== gpsA Glycerol-3-phosphate dehydrogenase [NAD(P)+] in Clostridioides difficile ==

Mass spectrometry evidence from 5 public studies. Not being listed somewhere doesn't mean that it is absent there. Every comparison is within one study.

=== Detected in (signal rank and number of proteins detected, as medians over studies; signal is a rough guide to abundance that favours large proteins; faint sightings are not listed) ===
- spores; #180 of 1100 (1 study)
- cultured cells (Clostridioides difficile with Agathobacter rectalis); #550 of 1700 (1 study)
- cultured cells; #650 of 1600 (3 studies, 530 to 870)

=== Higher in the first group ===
- Clostridioides difficile 630 grown anaerobically in mGAM medium | co-culture with Agathobacter rectalis vs mono-culture | 1.8-fold (n=4)
- spores of Clostridioides difficile 630 vs vegetative cells of Clostridioides difficile 630 grown in culture | spores vs vegetative cells | 2.2-fold (n=3)